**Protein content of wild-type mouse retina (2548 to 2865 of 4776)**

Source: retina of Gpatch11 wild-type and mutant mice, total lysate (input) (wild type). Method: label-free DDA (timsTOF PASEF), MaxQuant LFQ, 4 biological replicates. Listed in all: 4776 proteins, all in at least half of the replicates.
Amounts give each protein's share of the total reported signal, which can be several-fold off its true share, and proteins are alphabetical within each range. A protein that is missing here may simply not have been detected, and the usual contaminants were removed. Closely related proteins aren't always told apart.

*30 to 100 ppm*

| Gene | Description |
| --- | --- |
| 1810009N02Rik | Uncharacterized protein |
| Abca8b | ABC-type organic anion transporter ABCA8B |
| Abcb7 | Iron-sulfur clusters transporter ABCB7, mitochondrial |
| Abhd6 | Monoacylglycerol lipase ABHD6 |
| Acaca | Acetyl-CoA carboxylase 1 |
| Acbd3 | Golgi resident protein GCP60 |
| Acbd5 | Acyl-CoA-binding domain-containing protein 5 |
| Acox1 | Peroxisomal acyl-coenzyme A oxidase 1 |
| Adgrl1 | Adhesion G protein-coupled receptor L1 |
| Ago1 | Protein argonaute-1 |
| Agpat5 | 1-acyl-sn-glycerol-3-phosphate acyltransferase epsilon |
| Ahcyl2 | Putative adenosylhomocysteinase 3 |
| Ahnak | AHNAK nucleoprotein |
| Akap8 | A-kinase anchor protein 8 |
| Aldh18a1 | Delta-1-pyrroline-5-carboxylate synthase |
| Aldh1a7 | Aldehyde dehydrogenase, cytosolic 1 |
| Ankmy2 | Ankyrin repeat and MYND domain-containing protein 2 |
| Anxa2 | Annexin A2 |
| Aplp2 | Amyloid beta precursor like protein 2 |
| Apobec2 | C->U-editing enzyme APOBEC-2 |
| Apoe | Apolipoprotein E |
| Arfgef2 | Brefeldin A-inhibited guanine nucleotide-exchange protein 2 |
| Arfip1 | Arfaptin-1 |
| Arhgef7 | Rho guanine nucleotide exchange factor 7 |
| Arid1b | AT-rich interactive domain-containing protein 1B |
| Arid4a | AT-rich interactive domain-containing protein 4A |
| Arih1 | E3 ubiquitin-protein ligase ARIH1 |
| Atp1a2 | Sodium/potassium-transporting ATPase subunit alpha-2 |
| Atp8a1 | Phospholipid-transporting ATPase IA |
| Atrx | Transcriptional regulator ATRX |
| Atxn2l | Ataxin-2-like protein |
| Bbs9 | Protein PTHB1 |
| Bcr | Breakpoint cluster region protein |
| Blvrb | Flavin reductase (NADPH) |
| Bpnt2 | Golgi-resident adenosine 3',5'-bisphosphate 3'-phosphatase |
| Btf3 | Transcription factor BTF3 |
| C2cd6 | Cation channel sperm-associated targeting subunit tau |
| Cadm4 | Cell adhesion molecule 4 |
| Cav1 | Caveolin-1 |
| Cbr3 | Carbonyl reductase [NADPH] 3 |
| Ccdc177 | Coiled-coil domain-containing protein 177 |
| Cdc42bpb | Serine/threonine-protein kinase MRCK beta |
| Cdk11b | Cyclin-dependent kinase 11B |
| Cetn2 | Centrin-2 |
| Champ1 | Chromosome alignment-maintaining phosphoprotein 1 |
| Chkb | Choline/ethanolamine kinase |
| Chmp1b2 | Charged multivesicular body protein 1B2 |
| Chordc1 | Cysteine and histidine-rich domain-containing protein 1 |
| Clint1 | Clathrin interactor 1 |
| Cnot3 | CCR4-NOT transcription complex subunit 3 |
| Cnot7 | CCR4-NOT transcription complex subunit 7 |
| Cox7a2 | Cytochrome c oxidase subunit 7A2, mitochondrial |
| Cpsf3 | Cleavage and polyadenylation specificity factor subunit 3 |
| Crot | Peroxisomal carnitine O-octanoyltransferase |
| Crybb3 | Beta-crystallin B3 |
| Csde1 | Cold shock domain-containing protein E1 |
| Cwc27 | Spliceosome-associated protein CWC27 homolog |
| Cxadr | Coxsackievirus and adenovirus receptor homolog |
| Cyp2d22 | Cytochrome P450 |
| Dab2ip | Disabled homolog 2-interacting protein |
| Dclk2 | Serine/threonine-protein kinase DCLK2 |
| Dctn5 | Dynactin subunit 5 |
| Dcun1d1 | DCN1-like protein 1 |
| Ddx3y | ATP-dependent RNA helicase DDX3Y |
| Dffa | DNA fragmentation factor subunit alpha |
| Dhcr7 | 7-dehydrocholesterol reductase |
| Dhrs7b | Dehydrogenase/reductase SDR family member 7B |
| Dlgap4 | Disks large-associated protein 4 |
| Dnmt1 | DNA (cytosine-5)-methyltransferase 1 |
| Dtna | Dystrobrevin alpha |
| Dync1i1 | Cytoplasmic dynein 1 intermediate chain 1 |
| Eci2 | Enoyl-CoA delta isomerase 2 |
| Ecpas | Proteasome adapter and scaffold protein ECM29 |
| Ehbp1 | EH domain-binding protein 1 |
| Eif2b3 | Translation initiation factor eIF2B subunit gamma |
| Eif5b | Eukaryotic translation initiation factor 5B |
| Eipr1 | EARP and GARP complex-interacting protein 1 |
| Elac2 | Zinc phosphodiesterase ELAC protein 2 |
| Eloa | Elongin-A |
| Emc10 | ER membrane protein complex subunit 10 |
| Enah | Protein enabled homolog |
| Engase | Cytosolic endo-beta-N-acetylglucosaminidase |
| Epb41l1 | Band 4.1-like protein 1 |
| Erc1 | ELKS/Rab6-interacting/CAST family member 1 |
| Ero1a | ERO1-like protein alpha |
| Exosc10 | Exosome complex component 10 |
| Exosc2 | Exosome complex component RRP4 |
| Exosc4 | Exosome complex component RRP41 |
| Fam136a | Protein FAM136A |
| Fam50a | Protein FAM50A |
| Fam98a | Protein FAM98A |
| Fbxo22 | F-box only protein 22 |
| Fibp | Acidic fibroblast growth factor intracellular-binding protein |
| Gabra2 | Gamma-aminobutyric acid receptor subunit alpha-2 |
| Gale | UDP-glucose 4-epimerase |
| Gclm | Glutamate--cysteine ligase regulatory subunit |
| Gga1 | ADP-ribosylation factor-binding protein GGA1 |
| Ggps1 | Geranylgeranyl pyrophosphate synthase |
| Ggt7 | Glutathione hydrolase 7 |
| Git1 | ARF GTPase-activating protein GIT1 |
| Gnl1 | Guanine nucleotide-binding protein-like 1 |
| Golga7 | Golgin subfamily A member 7 |
| Gpatch11 | G patch domain-containing protein 11 |
| Grm6 | Metabotropic glutamate receptor 6 |
| Gsk3a | Glycogen synthase kinase-3 alpha |
| Gss | Glutathione synthetase |
| Gstt1 | Glutathione S-transferase theta-1 |
| Gstz1 | Maleylacetoacetate isomerase |
| Gtf3c3 | General transcription factor IIIC, polypeptide 3 |
| Gtf3c5 | General transcription factor 3C polypeptide 5 |
| Hand2 | Heart- and neural crest derivatives-expressed protein 2 |
| Herc4 | Probable E3 ubiquitin-protein ligase HERC4 |
| Hmgcl | Hydroxymethylglutaryl-CoA lyase, mitochondrial |
| Hmgcs1 | Hydroxymethylglutaryl-CoA synthase, cytoplasmic |
| Igbp1 | Immunoglobulin-binding protein 1 |
| Inpp4b | Type II inositol 3,4-bisphosphate 4-phosphatase |
| Inpp5a | Inositol polyphosphate-5-phosphatase A |
| Insyn2a | Inhibitory synaptic factor 2A |
| Isca1 | Iron-sulfur cluster assembly 1 homolog, mitochondrial |
| Ist1 | IST1 homolog |
| Isy1 | Pre-mRNA-splicing factor ISY1 homolog |
| Itm2b | Integral membrane protein 2B |
| Kbtbd11 | Kelch repeat and BTB domain-containing protein 11 |
| Kctd12 | BTB/POZ domain-containing protein KCTD12 |
| Kctd8 | BTB/POZ domain-containing protein KCTD8 |
| Klhl36 | Kelch-like protein 36 |
| Kpna1 | Importin subunit alpha-5 |
| Lactb | Serine beta-lactamase-like protein LACTB, mitochondrial |
| Lamtor2 | Ragulator complex protein LAMTOR2 |
| Lamtor5 | Ragulator complex protein LAMTOR5 |
| Ldb1 | LIM domain-binding protein 1 |
| Lima1 | LIM domain and actin-binding protein 1 |
| Lrit1 | Leucine-rich repeat, immunoglobulin-like domain and transmembrane domain-containing protein 1 |
| Lsm14a | Protein LSM14 homolog A |
| Mapda | N6-Methyl-AMP deaminase |
| Maz | Myc-associated zinc finger protein |
| Mbd2 | Methyl-CpG-binding domain protein 2 |
| Mcee | Methylmalonyl-CoA epimerase, mitochondrial |
| Mcts1 | Malignant T-cell-amplified sequence 1 |
| Mesd | LRP chaperone MESD |
| Mettl3 | N(6)-adenosine-methyltransferase catalytic subunit METTL3 |
| Mff | Mitochondrial fission factor |
| Mfge8 | Lactadherin |
| Mrps2 | Small ribosomal subunit protein uS2m |
| Msh2 | DNA mismatch repair protein Msh2 |
| Mthfd1l | Monofunctional C1-tetrahydrofolate synthase, mitochondrial |
| Mtx1 | Metaxin-1 |
| Neb | Nebulin |
| Nelfa | Negative elongation factor A |
| Nelfb | Negative elongation factor B |
| Nisch | Nischarin |
| Nit1 | Deaminated glutathione amidase |
| Nsun2 | RNA cytosine C(5)-methyltransferase NSUN2 |
| Nt5c2 | Cytosolic purine 5'-nucleotidase |
| Nudcd1 | NudC domain-containing protein 1 |
| Nup160 | Nuclear pore complex protein Nup160 |
| Nup43 | Nucleoporin Nup43 |
| Nup54 | Nuclear pore complex protein Nup54 |
| Nup62 | Nuclear pore glycoprotein p62 |
| Nup85 | Nuclear pore complex protein Nup85 |
| Osbp | Oxysterol-binding protein 1 |
| Pam16 | Mitochondrial import inner membrane translocase subunit TIM16 |
| Pcca | Propionyl-CoA carboxylase alpha chain, mitochondrial |
| Pde1b | Dual specificity calcium/calmodulin-dependent 3',5'-cyclic nucleotide phosphodiesterase 1B |
| Pdlim3 | PDZ and LIM domain protein 3 |
| Pdlim5 | PDZ and LIM domain protein 5 |
| Pdpk1 | 3-phosphoinositide-dependent protein kinase 1 |
| Pdpn | Podoplanin |
| Pef1 | Peflin |
| Pgap1 | GPI inositol-deacylase |
| Pip4k2a | Phosphatidylinositol 5-phosphate 4-kinase type-2 alpha |
| Pitpnb | Phosphatidylinositol transfer protein beta isoform |
| Pitpnc1 | Cytoplasmic phosphatidylinositol transfer protein 1 |
| Pmm1 | Phosphomannomutase 1 |
| Polb | DNA polymerase beta |
| Pold1 | DNA polymerase delta catalytic subunit |
| Pon1 | Serum paraoxonase/arylesterase 1 |
| Pon2 | Serum paraoxonase/arylesterase 2 |
| Porcn | Protein-serine O-palmitoleoyltransferase porcupine |
| Ppef2 | Serine/threonine-protein phosphatase with EF-hands 2 |
| Ppp2r5c | MKIAA0044 protein |
| Ppp4r3a | Serine/threonine-protein phosphatase 4 regulatory subunit 3A |
| Prdm8 | PR domain zinc finger protein 8 |
| Prkaa1 | 5'-AMP-activated protein kinase catalytic subunit alpha-1 |
| Prpf40b | Pre-mRNA-processing factor 40 homolog B |
| Prrc2c | Protein PRRC2C |
| Psd3 | PH and SEC7 domain-containing protein 3 |
| Psme3ip1 | PSME3-interacting protein |
| Psmf1 | Proteasome inhibitor PI31 subunit |
| Ptpn23 | Tyrosine-protein phosphatase non-receptor type 23 |
| Pum1 | Pumilio homolog 1 |
| Pxk | PX domain-containing protein kinase-like protein |
| Pygl | Glycogen phosphorylase, liver form |
| Rab24 | Ras-related protein Rab-24 |
| Rabggtb | Geranylgeranyl transferase type-2 subunit beta |
| Rac3 | Ras-related C3 botulinum toxin substrate 3 |
| Rad50 | DNA repair protein RAD50 |
| Ramac | RNA guanine-N7 methyltransferase activating subunit |
| Rap1gap | Rap1 GTPase-activating protein 1 |
| Rap2a/Rap2c/Rap2b | Ras-related protein Rap-2a |
| Rax | Retinal homeobox protein Rx |
| Rbbp5 | Retinoblastoma-binding protein 5 |
| Rbfox2 | RNA binding protein fox-1 homolog 2 |
| Rbm42 | RNA-binding protein 42 |
| Rbm7 | RNA-binding protein 7 |
| Rit2 | GTP-binding protein Rit2 |
| Rmdn1 | Regulator of microtubule dynamics protein 1 |
| Rnf113a2 | Ring finger protein 113A2 |
| Rnf214 | RING finger protein 214 |
| Rp1l1 | Retinitis pigmentosa 1-like 1 protein |
| Safb2 | Scaffold attachment factor B2 |
| Samhd1 | Deoxynucleoside triphosphate triphosphohydrolase SAMHD1 |
| Sec16a | Protein transport protein Sec16A |
| Sec24b | SEC24 homolog B, COPII coat complex component |
| Sel1l | Protein sel-1 homolog 1 |
| Septin9 | Septin-9 |
| Setd3 | Actin-histidine N-methyltransferase |
| Sin3a | Paired amphipathic helix protein Sin3a |
| Slc14a1 | Urea transporter 1 |
| Slc25a23 | Mitochondrial adenyl nucleotide antiporter SLC25A23 |
| Slc25a27 | Mitochondrial uncoupling protein 4 |
| Slc37a4 | Solute carrier family 37 (Glucose-6-phosphate transporter), member 4 |
| Slc39a7 | Zinc transporter SLC39A7 |
| Slc44a1 | Choline transporter-like protein 1 |
| Snf8 | Vacuolar-sorting protein SNF8 |
| Snx32 | Sorting nexin-32 |
| Snx5 | Sorting nexin-5 |
| Snx6 | Sorting nexin-6 |
| Srp19 | Signal recognition particle 19 kDa protein |
| Srp54c | Signal recognition particle 54 kDa protein |
| Srsf9 | Serine/arginine-rich splicing factor 9 |
| Stat5b/Stat5a | Signal transducer and activator of transcription 5B |
| Stim1 | Stromal interaction molecule 1 |
| Stn1 | CST complex subunit STN1 |
| Stom | Stomatin |
| Strn4 | Striatin-4 |
| Stx6 | Syntaxin-6 |
| Supv3l1 | ATP-dependent RNA helicase SUPV3L1, mitochondrial |
| Surf6 | Surfeit locus protein 6 |
| Syap1 | Synapse-associated protein 1 |
| Synj2bp | Synaptojanin-2-binding protein |
| Syt2 | Synaptotagmin-2 |
| Tax1bp3 | Tax1-binding protein 3 |
| Tbcc | Tubulin-specific chaperone C |
| Tbl1xr1 | F-box-like/WD repeat-containing protein TBL1XR1 |
| Tbpl1 | TATA box-binding protein-like 1 |
| Tdg | G/T mismatch-specific thymine DNA glycosylase |
| Tkfc | Triokinase/FMN cyclase |
| Tm9sf3 | Transmembrane 9 superfamily member 3 |
| Tmem11 | Transmembrane protein 11, mitochondrial |
| Tmem263 | Transmembrane protein 263 |
| Tmem38a | Trimeric intracellular cation channel type A |
| Tmem43 | Transmembrane protein 43 |
| Tmsb4x | Thymosin beta |
| Tmt1a | Thiol methyltransferase 1A1 |
| Tnpo2 | Transportin-2 |
| Tox2 | TOX high mobility group box family member 2 |
| Tp53rkb | EKC/KEOPS complex subunit Tp53rkb |
| Tpbg | Trophoblast glycoprotein |
| Trap1 | Heat shock protein 75 kDa, mitochondrial |
| Trappc12 | Trafficking protein particle complex subunit 12 |
| Trappc2l | Trafficking protein particle complex subunit 2-like protein |
| Trim9 | E3 ubiquitin-protein ligase TRIM9 |
| Tsfm | Elongation factor Ts, mitochondrial |
| Ttc1 | Tetratricopeptide repeat protein 1 |
| Ttc5 | Tetratricopeptide repeat protein 5 |
| Ttc7b | Tetratricopeptide repeat protein 7B |
| Uba6 | Ubiquitin-like modifier-activating enzyme 6 |
| Ube2h | Ubiquitin-conjugating enzyme E2 H |
| Uck1 | Uridine-cytidine kinase 1 |
| Uprt | Uracil phosphoribosyltransferase homolog |
| Usf2 | Upstream stimulatory factor 2 |
| Usp47 | Ubiquitin carboxyl-terminal hydrolase 47 |
| Vmp1 | Vacuole membrane protein 1 |
| Wapl | Wings apart-like protein homolog |
| Wbp4 | WW domain-binding protein 4 |
| Wdr54 | WD repeat-containing protein 54 |
| Wdr6 | tRNA (34-2'-O)-methyltransferase regulator WDR6 |
| Wrnip1 | ATPase WRNIP1 |
| Xrcc5 | X-ray repair cross-complementing protein 5 |
| Yars2 | Tyrosine--tRNA ligase, mitochondrial |
| Zmynd8 | Zinc finger, MYND-type containing 8 |
| Znf638 | Zinc finger protein 638 |

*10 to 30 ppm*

| Gene name | Name |
| --- | --- |
| Abi2 | Abl interactor 2 |
| Acads | Short-chain specific acyl-CoA dehydrogenase, mitochondrial |
| Ache | Acetylcholinesterase |
| Ano2 | Anoctamin-2 |
| Bpgm | Bisphosphoglycerate mutase |
| Camk4 | Calcium/calmodulin-dependent protein kinase type IV |
| Cmip | C-Maf-inducing protein |
| Csnk1d/Csnk1e | Casein kinase I isoform delta |
| Dus3l | tRNA-dihydrouridine(47) synthase [NAD(P)(+)]-like |
| Eea1 | Early endosome antigen 1 |
| Espn | Espin |
| Fxn | Frataxin, mitochondrial |
| Gmpr2 | GMP reductase 2 |
| Hectd4 | HECT domain E3 ubiquitin protein ligase 4 |
| Klc3 | Kinesin light chain 3 |
| Lyplal1 | Lysophospholipase-like protein 1 |
| Ndufaf4 | NADH dehydrogenase [ubiquinone] 1 alpha subcomplex assembly factor 4 |
| Phf8 | Histone lysine demethylase PHF8 |
| Prkg1 | cGMP-dependent protein kinase 1 |
| QNG1 | Queuosine 5'-phosphate N-glycosylase/hydrolase |
| Reep2 | Receptor expression-enhancing protein 2 |
| Ring1 | E3 ubiquitin-protein ligase RING1 |
| Rnf20 | E3 ubiquitin-protein ligase BRE1A |
| Rsrc2 | Arginine/serine-rich coiled-coil protein 2 |
| Rtf1 | RNA polymerase-associated protein RTF1 homolog |
| Slc25a25 | Mitochondrial adenyl nucleotide antiporter SLC25A25 |
| Slc7a8 | Large neutral amino acids transporter small subunit 2 |
| Snrnp27 | U4/U6.U5 small nuclear ribonucleoprotein 27 kDa protein |
| Spryd7 | SPRY domain-containing protein 7 |
| Taco1 | Translational activator of cytochrome c oxidase 1 |
| Trmt5 | tRNA (guanine(37)-N(1))-methyltransferase |
| Xab2 | Pre-mRNA-splicing factor SYF1 |
| Xrcc6 | X-ray repair cross-complementing protein 6 |
| Zc3h4 | Zinc finger CCCH domain-containing protein 4 |
| Znf385b | Zinc finger protein 385B |